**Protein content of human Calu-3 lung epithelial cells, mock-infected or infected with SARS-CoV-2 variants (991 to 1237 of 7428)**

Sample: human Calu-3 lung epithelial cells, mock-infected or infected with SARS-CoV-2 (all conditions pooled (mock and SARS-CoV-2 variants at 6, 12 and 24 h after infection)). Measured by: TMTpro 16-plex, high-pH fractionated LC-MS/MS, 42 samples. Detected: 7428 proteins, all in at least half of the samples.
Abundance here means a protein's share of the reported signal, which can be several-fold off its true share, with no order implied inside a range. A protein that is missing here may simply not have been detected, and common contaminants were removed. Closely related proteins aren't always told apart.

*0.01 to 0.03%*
ABCC1 (Multidrug resistance-associated protein 1) [P33527]; AGO2 (Protein argonaute-2) [Q9UKV8]; AKAP9 (A-kinase anchor protein 9) [Q99996]; AKR1B1 (Aldo-keto reductase family 1 member B1) [P15121]; AKT2 (RAC-beta serine/threonine-protein kinase) [P31751]; ALCAM (CD166 antigen) [Q13740]; ALDH9A1 (4-trimethylaminobutyraldehyde dehydrogenase) [P49189]; ANXA7 (Annexin A7) [P20073]; APP (Amyloid-beta precursor protein) [P05067]; ARF4 (ADP-ribosylation factor 4) [P18085]; ARHGAP1 (Rho GTPase-activating protein 1) [Q07960]; ARHGAP35 (Rho GTPase-activating protein 35) [Q9NRY4]; ARPC1B (Actin-related protein 2/3 complex subunit 1B) [O15143]; ASAH1 (Acid ceramidase) [Q13510]; ATP13A1 (Endoplasmic reticulum transmembrane helix translocase) [Q9HD20]; ATP5PD (ATP synthase peripheral stalk subunit d, mitochondrial) [O75947]; ATP5PO (ATP synthase peripheral stalk subunit OSCP, mitochondrial) [P48047]; BOP1 (Ribosome biogenesis protein BOP1) [Q14137]; CACYBP (Calcyclin-binding protein) [Q9HB71]; CALD1 (Caldesmon) [Q05682]; CAPG (Macrophage-capping protein) [P40121]; CAPNS1 (Calpain small subunit 1) [P04632]; CASK (Peripheral plasma membrane protein CASK) [O14936]; CC2D1A (Coiled-coil and C2 domain-containing protein 1A) [Q6P1N0].
CCDC47 (PAT complex subunit CCDC47) [Q96A33]; CDV3 (Protein CDV3 homolog) [Q9UKY7]; CEBPZ (CCAAT/enhancer-binding protein zeta) [Q03701]; CENPF (Centromere protein F) [P49454]; CHD1 (Chromodomain-helicase-DNA-binding protein 1) [O14646]; CLPX (ATP-dependent clpX-like chaperone, mitochondrial) [O76031]; CMPK1 (UMP-CMP kinase) [P30085]; CORO1A (Coronin-1A) [P31146]; CPD (Carboxypeptidase D) [O75976]; CSNK2A2 (Casein kinase II subunit alpha') [P19784]; CUL2 (Cullin-2) [Q13617]; CYCS (Cytochrome c) [P99999]; DCTN2 (Dynactin subunit 2) [Q13561]; DHX29 (ATP-dependent RNA helicase DHX29) [Q7Z478]; DIAPH2 (Protein diaphanous homolog 2) [O60879]; DIS3 (Exosome complex exonuclease RRP44) [Q9Y2L1]; DLST (Dihydrolipoyllysine-residue succinyltransferase component of 2-oxoglutarate dehydrogenase complex, mitochondrial) [P36957]; DNAJA1 (DnaJ homolog subfamily A member 1) [P31689]; DNAJC19 (Mitochondrial import inner membrane translocase subunit TIM14) [Q96DA6]; DNAJC3 (DnaJ homolog subfamily C member 3) [Q13217]; DNAJC8 (DnaJ homolog subfamily C member 8) [O75937]; DOCK7 (Dedicator of cytokinesis protein 7) [Q96N67]; DRG1 (Developmentally-regulated GTP-binding protein 1) [Q9Y295]; DTX3L (E3 ubiquitin-protein ligase DTX3L) [Q8TDB6].
DYNC1I2 (Cytoplasmic dynein 1 intermediate chain 2) [Q13409]; EEF1A2 (Elongation factor 1-alpha 2) [Q05639]; EFHD2 (EF-hand domain-containing protein D2) [Q96C19]; EHBP1 (EH domain-binding protein 1) [Q8NDI1]; EHHADH (Peroxisomal bifunctional enzyme) [Q08426]; EIF3F (Eukaryotic translation initiation factor 3 subunit F) [O00303]; EIF3G (Eukaryotic translation initiation factor 3 subunit G) [O75821]; EIF3H (Eukaryotic translation initiation factor 3 subunit H) [O15372]; EIF4B (Eukaryotic translation initiation factor 4B) [P23588]; EMC1 (ER membrane protein complex subunit 1) [Q8N766]; EPHA2 (Ephrin type-A receptor 2) [P29317]; EPS8 (Epidermal growth factor receptor kinase substrate 8) [Q12929]; ERGIC1 (Endoplasmic reticulum-Golgi intermediate compartment protein 1) [Q969X5]; ESYT2 (Extended synaptotagmin-2) [A0FGR8]; EXOC5 (Exocyst complex component 5) [O00471]; EXOC8 (Exocyst complex component 8) [Q8IYI6]; FAM3C (Protein FAM3C) [Q92520]; FEN1 (Flap endonuclease 1) [P39748]; FN1 (Fibronectin) [P02751]; GCC2 (GRIP and coiled-coil domain-containing protein 2) [Q8IWJ2]; GDI1 (Rab GDP dissociation inhibitor alpha) [P31150]; GLO1 (Lactoylglutathione lyase) [Q04760]; GMDS (GDP-mannose 4,6 dehydratase) [O60547]; GNAS (Guanine nucleotide-binding protein G(s) subunit alpha isoforms XLas) [Q5JWF2].
GNPDA1 (Glucosamine-6-phosphate deaminase 1) [P46926]; GOLGA5 (Golgin subfamily A member 5) [Q8TBA6]; GOLIM4 (Golgi integral membrane protein 4) [O00461]; GSTK1 (Glutathione S-transferase kappa 1) [Q9Y2Q3]; GTF2F2 (General transcription factor IIF subunit 2) [P13984]; HADH (Hydroxyacyl-coenzyme A dehydrogenase, mitochondrial) [Q16836]; HDAC1 (Histone deacetylase 1) [Q13547]; HGS (Hepatocyte growth factor-regulated tyrosine kinase substrate) [O14964]; HIBCH (3-hydroxyisobutyryl-CoA hydrolase, mitochondrial) [Q6NVY1]; HLTF (Helicase-like transcription factor) [Q14527]; HMGB2 (High mobility group protein B2) [P26583]; HMGN5 (High mobility group nucleosome-binding domain-containing protein 5) [P82970]; HOOK1 (Protein Hook homolog 1) [Q9UJC3]; HSD17B10 (3-hydroxyacyl-CoA dehydrogenase type-2) [Q99714]; HSD17B11 (Estradiol 17-beta-dehydrogenase 11) [Q8NBQ5]; HSDL2 (Hydroxysteroid dehydrogenase-like protein 2) [Q6YN16]; IDH3A (Isocitrate dehydrogenase [NAD] subunit alpha, mitochondrial) [P50213]; ITGA6 (Integrin alpha-6) [P23229]; ITPRID2 (Protein ITPRID2) [P28290]; KDM1A (Lysine-specific histone demethylase 1A) [O60341]; KLC2 (Kinesin light chain 2) [Q9H0B6]; KPNA2 (Importin subunit alpha-1) [P52292]; KPNA4 (Importin subunit alpha-3) [O00629]; LACTB2 (Endoribonuclease LACTB2) [Q53H82].
LAMB1 (Laminin subunit beta-1) [P07942]; LGALS1 (Galectin-1) [P09382]; LGALS4 (Galectin-4) [P56470]; MAGOH (Protein mago nashi homolog) [P61326]; MAPK1 (Mitogen-activated protein kinase 1) [P28482]; MAPK3 (Mitogen-activated protein kinase 3) [P27361]; MCCC2 (Methylcrotonoyl-CoA carboxylase beta chain, mitochondrial) [Q9HCC0]; MCTS1 (Malignant T-cell-amplified sequence 1) [Q9ULC4]; MET (Hepatocyte growth factor receptor) [P08581]; MIA2 (Melanoma inhibitory activity protein 2) [Q96PC5]; MRE11 (Double-strand break repair protein MRE11) [P49959]; MTA2 (Metastasis-associated protein MTA2) [O94776]; MVD (Diphosphomevalonate decarboxylase) [P53602]; NAPG (Gamma-soluble NSF attachment protein) [Q99747]; NBEAL2 (Neurobeachin-like protein 2) [Q6ZNJ1]; NCK1 (SH2/SH3 adapter protein NCK1) [P16333]; NEDD4L (E3 ubiquitin-protein ligase NEDD4-like) [Q96PU5]; NF2 (Merlin) [P35240]; NSDHL (Sterol-4-alpha-carboxylate 3-dehydrogenase, decarboxylating) [Q15738]; NT5E (5'-nucleotidase) [P21589]; NUP107 (Nuclear pore complex protein Nup107) [P57740]; NUP153 (Nuclear pore complex protein Nup153) [P49790]; OAS3 (2'-5'-oligoadenylate synthase 3) [Q9Y6K5]; OCIAD2 (OCIA domain-containing protein 2) [Q56VL3].
OSBPL3 (Oxysterol-binding protein-related protein 3) [Q9H4L5]; PATJ (InaD-like protein) [Q8NI35]; PC (Pyruvate carboxylase, mitochondrial) [P11498]; PCYOX1 (Prenylcysteine oxidase 1) [Q9UHG3]; PDHA1 (Pyruvate dehydrogenase E1 component subunit alpha, somatic form, mitochondrial) [P08559]; PDLIM5 (PDZ and LIM domain protein 5) [Q96HC4]; PDLIM7 (PDZ and LIM domain protein 7) [Q9NR12]; PEBP1 (Phosphatidylethanolamine-binding protein 1) [P30086]; PES1 (Pescadillo homolog) [O00541]; PFDN5 (Prefoldin subunit 5) [Q99471]; PFDN6 (Prefoldin subunit 6) [O15212]; PFKFB3 (6-phosphofructo-2-kinase/fructose-2,6-bisphosphatase 3) [Q16875]; PFKL (ATP-dependent 6-phosphofructokinase, liver type) [P17858]; PHIP (PH-interacting protein) [Q8WWQ0]; PIR (Pirin) [O00625]; PLCB3 (1-phosphatidylinositol 4,5-bisphosphate phosphodiesterase beta-3) [Q01970]; PLEKHA7 (Pleckstrin homology domain-containing family A member 7) [Q6IQ23]; PLOD1 (Procollagen-lysine,2-oxoglutarate 5-dioxygenase 1) [Q02809]; PLRG1 (Pleiotropic regulator 1) [O43660]; POLDIP3 (Polymerase delta-interacting protein 3) [Q9BY77]; PPA2 (Inorganic pyrophosphatase 2, mitochondrial) [Q9H2U2]; PPIF (Peptidyl-prolyl cis-trans isomerase F, mitochondrial) [P30405]; PPME1 (Protein phosphatase methylesterase 1) [Q9Y570]; PPP1R13L (RelA-associated inhibitor) [Q8WUF5].
PPP2R2A (Serine/threonine-protein phosphatase 2A 55 kDa regulatory subunit B alpha isoform) [P63151]; PPP5C (Serine/threonine-protein phosphatase 5) [P53041]; PPP6R3 (Serine/threonine-protein phosphatase 6 regulatory subunit 3) [Q5H9R7]; PRKAG1 (5'-AMP-activated protein kinase subunit gamma-1) [P54619]; PRKAR1A (cAMP-dependent protein kinase type I-alpha regulatory subunit) [P10644]; PRKAR2A (cAMP-dependent protein kinase type II-alpha regulatory subunit) [P13861]; PRMT5 (Protein arginine N-methyltransferase 5) [O14744]; PRPF19 (Pre-mRNA-processing factor 19) [Q9UMS4]; PRPF3 (U4/U6 small nuclear ribonucleoprotein Prp3) [O43395]; PRPF31 (U4/U6 small nuclear ribonucleoprotein Prp31) [Q8WWY3]; PRPS1 (Ribose-phosphate pyrophosphokinase 1) [P60891]; PSPC1 (Paraspeckle component 1) [Q8WXF1]; PWP2 (Periodic tryptophan protein 2 homolog) [Q15269]; RAB10 (Ras-related protein Rab-10) [P61026]; RAB11B (Ras-related protein Rab-11B) [Q15907]; RAB3GAP1 (Rab3 GTPase-activating protein catalytic subunit) [Q15042]; RAB6A (Ras-related protein Rab-6A) [P20340]; RAC1 (Ras-related C3 botulinum toxin substrate 1) [P63000]; RBBP4 (Histone-binding protein RBBP4) [Q09028]; RBM10 (RNA-binding protein 10) [P98175]; RBM28 (RNA-binding protein 28) [Q9NW13]; RNF40 (E3 ubiquitin-protein ligase BRE1B) [O75150]; RPA1 (Replication protein A 70 kDa DNA-binding subunit) [P27694]; RPL17 (Large ribosomal subunit protein uL22) [P18621].
RPL18A (Large ribosomal subunit protein eL20) [Q02543]; RPL27 (Large ribosomal subunit protein eL27) [P61353]; RPL30 (Large ribosomal subunit protein eL30) [P62888]; RPL31 (Large ribosomal subunit protein eL31) [P62899]; RPL32 (Large ribosomal subunit protein eL32) [P62910]; RPL35A (Large ribosomal subunit protein eL33) [P18077]; RPL36 (Large ribosomal subunit protein eL36) [Q9Y3U8]; RPL9 (Large ribosomal subunit protein uL6) [P32969]; RPS15 (Small ribosomal subunit protein uS19) [P62841]; RPS24 (Small ribosomal subunit protein eS24) [P62847]; RPS7 (Small ribosomal subunit protein eS7) [P62081]; RSF1 (Remodeling and spacing factor 1) [Q96T23]; RSU1 (Ras suppressor protein 1) [Q15404]; S100A6 (Protein S100-A6) [P06703]; SAR1A (Small COPII coat GTPase SAR1A) [Q9NR31]; SARNP (SAP domain-containing ribonucleoprotein) [P82979]; SCFD1 (Sec1 family domain-containing protein 1) [Q8WVM8]; SCIN (Scinderin) [Q9Y6U3]; SCRN1 (Secernin-1) [Q12765]; SEC14L2 (SEC14-like protein 2) [O76054]; SEC23IP (SEC23-interacting protein) [Q9Y6Y8]; SEC24C (Protein transport protein Sec24C) [P53992]; SEC61A1 (Protein transport protein Sec61 subunit alpha isoform 1) [P61619]; SEPTIN10 (Septin-10) [Q9P0V9].
SERPINB6 (Serpin B6) [P35237]; SET (Protein SET) [Q01105]; SFXN1 (Sideroflexin-1) [Q9H9B4]; SIN3A (Paired amphipathic helix protein Sin3a) [Q96ST3]; SLMAP (Sarcolemmal membrane-associated protein) [Q14BN4]; SMARCC1 (SWI/SNF complex subunit SMARCC1) [Q92922]; SMU1 (WD40 repeat-containing protein SMU1) [Q2TAY7]; SNRPD2 (Small nuclear ribonucleoprotein Sm D2) [P62316]; SNX5 (Sorting nexin-5) [Q9Y5X3]; SNX6 (Sorting nexin-6) [Q9UNH7]; SP100 (Nuclear autoantigen Sp-100) [P23497]; SRI (Sorcin) [P30626]; SRSF9 (Serine/arginine-rich splicing factor 9) [Q13242]; SSBP1 (Single-stranded DNA-binding protein, mitochondrial) [Q04837]; STAT6 (Signal transducer and activator of transcription 6) [P42226]; STIM1 (Stromal interaction molecule 1) [Q13586]; STK26 (Serine/threonine-protein kinase 26) [Q9P289]; STOML2 (Stomatin-like protein 2, mitochondrial) [Q9UJZ1]; STT3B (Dolichyl-diphosphooligosaccharide--protein glycosyltransferase subunit STT3B) [Q8TCJ2]; STXBP2 (Syntaxin-binding protein 2) [Q15833]; SUCLG1 (Succinate--CoA ligase [ADP/GDP-forming] subunit alpha, mitochondrial) [P53597]; SUN1 (SUN domain-containing protein 1) [O94901]; SWAP70 (Switch-associated protein 70) [Q9UH65]; TAF15 (TATA-binding protein-associated factor 2N) [Q92804].
TBC1D9B (TBC1 domain family member 9B) [Q66K14]; TBRG4 (FAST kinase domain-containing protein 4) [Q969Z0]; TFG (Protein TFG) [Q92734]; THOP1 (Thimet oligopeptidase) [P52888]; THUMPD1 (THUMP domain-containing protein 1) [Q9NXG2]; TOMM34 (Mitochondrial import receptor subunit TOM34) [Q15785]; TOMM40 (Mitochondrial import receptor subunit TOM40 homolog) [O96008]; TPD52L2 (Tumor protein D54) [O43399]; TPM2 (Tropomyosin beta chain) [P07951]; TPP2 (Tripeptidyl-peptidase 2) [P29144]; TRMT5 (tRNA (guanine(37)-N(1))-methyltransferase) [Q32P41]; TSNAX (Translin-associated protein X) [Q99598]; TWF2 (Twinfilin-2) [Q6IBS0]; TXNL1 (Thioredoxin-like protein 1) [O43396]; UBE2N (Ubiquitin-conjugating enzyme E2 N) [P61088]; UBR5 (E3 ubiquitin-protein ligase UBR5) [O95071]; USP24 (Ubiquitin carboxyl-terminal hydrolase 24) [Q9UPU5]; USP39 (Ubiquitin carboxyl-terminal hydrolase 39) [Q53GS9]; USP47 (Ubiquitin carboxyl-terminal hydrolase 47) [Q96K76]; UTP15 (U3 small nucleolar RNA-associated protein 15 homolog) [Q8TED0]; UTP6 (U3 small nucleolar RNA-associated protein 6 homolog) [Q9NYH9]; VBP1 (Prefoldin subunit 3) [P61758]; VPS26A (Vacuolar protein sorting-associated protein 26A) [O75436]; WASHC4 (WASH complex subunit 4) [Q2M389].
WDR36 (WD repeat-containing protein 36) [Q8NI36]; WDR44 (WD repeat-containing protein 44) [Q5JSH3]; YBX1 (Y-box-binding protein 1) [P67809]; YWHAB (14-3-3 protein beta/alpha) [P31946]; YWHAQ (14-3-3 protein theta) [P27348]; ZC3H11A (Zinc finger CCCH domain-containing protein 11A) [O75152]; ZYX (Zyxin) [Q15942].